Title: putative oxidoreductase (SCO2491) in Streptomyces coelicolor

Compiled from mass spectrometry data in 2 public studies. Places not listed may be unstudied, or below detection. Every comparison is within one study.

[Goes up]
* mycelium of Streptomyces coelicolor M145 from batch fermentations | 41 h vs 29 h after inoculation (after vs before phosphate depletion) | quantified only in M145 41 h (n=3)
* mycelium of Streptomyces coelicolor M1152 from batch fermentations | 65 h vs 33 h after inoculation (after vs before phosphate depletion) | quantified only in M1152 65 h (n=3)

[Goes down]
* Streptomyces coelicolor colonies grown on SFM agar | strain 9H1A vs wild type | 1.8-fold (n=3)